# XCT – Protein XAP5 CIRCADIAN TIMEKEEPER, Arabidopsis thaliana

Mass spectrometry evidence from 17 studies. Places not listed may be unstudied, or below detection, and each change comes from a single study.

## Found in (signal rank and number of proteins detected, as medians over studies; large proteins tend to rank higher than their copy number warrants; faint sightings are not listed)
shoot | no. 1000 of 4100 (2 studies, 970 to 1000)
cell suspension culture | no. 2200 of 4800 (1 study)
leaf | no. 1900 of 3100 (1 study)
root | no. 3000 of 6400 (2 studies, 790 to 5100)
seedling | no. 3900 of 6100 (3 studies, 3000 to 4500)
seed | no. 4800 of 7800 (1 study)

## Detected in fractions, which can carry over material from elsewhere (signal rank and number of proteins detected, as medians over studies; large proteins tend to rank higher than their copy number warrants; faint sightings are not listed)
cell suspension culture, soluble fraction | no. 1800 of 6000 (1 study)

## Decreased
Arabidopsis thaliana plants; nitrogen starvation vs control with nitrogen, in atg8 nine-gene mutant: 1.6-fold (n=4)

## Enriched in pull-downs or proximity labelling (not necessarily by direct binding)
streptavidin pull-downs from biotin-treated 7-day-old Arabidopsis thaliana seedlings; GBPL3-TurboID-3HA pull-down vs wild-type control pull-down: quantified only in GBPL3 bait (n=2)
streptavidin pull-downs from 10-day-old Arabidopsis thaliana seedlings; ACINUS-TurboID vs TurboID-YFP control: 6.1-fold (n=3)
streptavidin pull-downs from 10-day-old Arabidopsis thaliana seedlings; ACINUSΔRSB-TurboID vs TurboID-YFP control: 2.6-fold (n=3)
streptavidin pull-downs from 10-day-old Arabidopsis thaliana seedlings; PININ-TurboID vs TurboID-YFP control: quantified only in PININ-TurboID (n=3)
streptavidin pull-downs from one-week-old Arabidopsis thaliana seedlings; CRWN2-TurboID pull-down vs wild-type control: quantified only in CRWN2 bait (n=3)
anti-GFP pull-downs from nucleus-enriched extracts of 10-day-old Arabidopsis thaliana seedlings; ACINUS-VENUS-TurboID pull-down vs YFP-TurboID control pull-down: quantified only in ACINUS bait (n=3)
streptavidin pull-downs from biotin-treated Arabidopsis thaliana seedlings expressing TurboID fusions; RSB-TurboID pull-down vs YFP-TurboID control: 2.7-fold (n=3)

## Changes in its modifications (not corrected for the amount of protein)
S132 phosphorylation (Q8H110): Arabidopsis thaliana suspension cell cultures; phosphate vs phosphate-starved: 3.5-fold lower (n=4)
S132 phosphorylation (Q8H110): Arabidopsis thaliana suspension cell cultures; phosphate vs phosphite: 5.2-fold lower (n=3)